Title: Mus musculus Nipsnap homolog 3A (Nipsnap3a)

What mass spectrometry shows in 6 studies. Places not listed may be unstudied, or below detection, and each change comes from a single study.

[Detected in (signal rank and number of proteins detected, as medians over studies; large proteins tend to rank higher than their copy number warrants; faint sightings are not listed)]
* sperm | #280 of 4200 (3 studies, 110 to 420)
* pelvis | #880 of 6100 (1 study)
* calvaria | #790 of 4600 (1 study)
* forearm bone | #1100 of 6400 (1 study)
* femur | #1400 of 6200 (1 study)
* testis | #2600 of 5100 (2 studies, 1900 to 3300)